**A0A6Q8PFP0 (readthrough, Cyclin N-terminal domain-containing protein) in Homo sapiens**

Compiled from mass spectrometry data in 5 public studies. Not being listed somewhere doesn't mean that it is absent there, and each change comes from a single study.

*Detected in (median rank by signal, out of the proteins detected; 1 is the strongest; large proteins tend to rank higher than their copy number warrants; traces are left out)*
  Caki-1 cells | no. 900 of 2200 (1 study)
  ACH-3P cells | no. 1500 of 2600 (1 study)
  iPSC-derived cardiomyocytes | no. 5600 of 11000 (1 study)

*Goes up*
  H9 human embryonic stem cells differentiating into induced neurons by NGN2 induction; day 2 vs day 0 of neuronal differentiation: 1.4-fold (n=2)
  H9 human embryonic stem cells differentiating into induced neurons by NGN2 induction; day 4 vs day 0 of neuronal differentiation: 2.1-fold (n=2)
  H9 human embryonic stem cells differentiating into induced neurons by NGN2 induction; day 6 vs day 0 of neuronal differentiation: 2.7-fold (n=2)
  H9 human embryonic stem cells differentiating into induced neurons by NGN2 induction; day 8 vs day 0 of neuronal differentiation: 3.3-fold (n=2); this study has 2 more such comparisons
  human iPSC-derived cardiomyocytes; day 60 vs day 5 of maturation, cTnC D65A mutant: 3-fold (n=3)